# TG 14:1_34:1

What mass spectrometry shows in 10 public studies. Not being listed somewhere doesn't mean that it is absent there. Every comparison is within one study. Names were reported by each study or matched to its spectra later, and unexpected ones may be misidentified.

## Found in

blood plasma (Homo sapiens) | 3 studies
blood serum (Homo sapiens) | 1 study
adipose stem cells (Homo sapiens) | 1 study
umbilical cord blood plasma (Homo sapiens) | 1 study
MCF-7 cells (Homo sapiens) | 1 study
T-47D cells (Homo sapiens) | 1 study
A549 cells (Homo sapiens) | 1 study
bone marrow-derived macrophages (Mus musculus) | 1 study
white adipose tissue (Myotis lucifugus) | 1 study

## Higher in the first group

acetylated LDL preload vs untreated, in bone marrow-derived macrophages from male C57BL/6J mice: 1.9× (n=4)
TLR2 ligand (48 h) vs untreated, in bone marrow-derived macrophages from male C57BL/6J mice: 2.5× (n=4)
TLR3 ligand (48 h) vs untreated, in bone marrow-derived macrophages from male C57BL/6J mice: 9.6× (n=4)
TLR4 ligand (48 h) vs untreated, in bone marrow-derived macrophages from male C57BL/6J mice: 17× (n=4); this study has 7 more such comparisons
TLR2 ligand (24 h) vs untreated, in bone marrow-derived macrophages differentiated in culture from C57BL/6J mice: 1.8× (n=4)
TLR9 ligand (24 h) vs untreated, in bone marrow-derived macrophages differentiated in culture from C57BL/6J mice: 1.6× (n=4)
TLR2 ligand (48 h) vs untreated, in bone marrow-derived macrophages differentiated in culture from C57BL/6J mice: 2.2× (n=4)
TLR3 ligand (48 h) vs untreated, in bone marrow-derived macrophages differentiated in culture from C57BL/6J mice: 5.9× (n=4); this study has 3 more such comparisons
TLR2 ligand (48 h) vs untreated, wild type, in bone marrow-derived macrophages from C57BL/6J mice: 2.7× (n=4)
TLR3 ligand (48 h) vs untreated, wild type, in bone marrow-derived macrophages from C57BL/6J mice: 3.3× (n=3)
TLR4 ligand (48 h) vs untreated, wild type, in bone marrow-derived macrophages from C57BL/6J mice: 2.9× (n=4)
TLR2 ligand (48 h) vs untreated, TRIF knockout, in bone marrow-derived macrophages from C57BL/6J mice: 2.6× (n=4); this study has 2 more such comparisons
giredestrant (2 days) vs DMSO, in human MCF-7 breast cancer cells: 1.8× (n=4)
giredestrant plus palbociclib (7 days) vs DMSO, in human MCF-7 breast cancer cells: 1.7× (n=4)

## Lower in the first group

giredestrant (1 nM, 7 days) vs DMSO, in human T-47D breast cancer cells: 1.7× (n=4)
palbociclib (200 nM, 7 days) vs DMSO, in human T-47D breast cancer cells: 1.6× (n=4)
giredestrant plus palbociclib (7 days) vs DMSO, in human T-47D breast cancer cells: 3.3× (n=4)